Targeted phenolic profile of young pear (Pyrus communis) leaves

Young leaves were collected from European pear trees held in a germplasm collection and analysed by targeted LC-MS/MS for a set of phenolic compounds. Of these, arbutin (hydroquinone glucoside) and chlorogenic acid are common in pear foliage.

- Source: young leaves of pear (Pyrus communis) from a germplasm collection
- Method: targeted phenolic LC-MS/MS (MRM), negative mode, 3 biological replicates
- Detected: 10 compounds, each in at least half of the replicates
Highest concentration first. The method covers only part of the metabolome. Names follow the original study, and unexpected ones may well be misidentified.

- Arbutin
- Chlorogenic acid
- Epicatechin
- Catechin
- Neochlorogenic acid
- Procyanidin B3
- Procyanidin B1
- Ellagic acid
- Gallocatechin
- Eriodictyol

Arbutin and chlorogenic acid together make up most of the measured phenolics. Catechin and epicatechin come next. The apple dihydrochalcone phloridzin was not detected.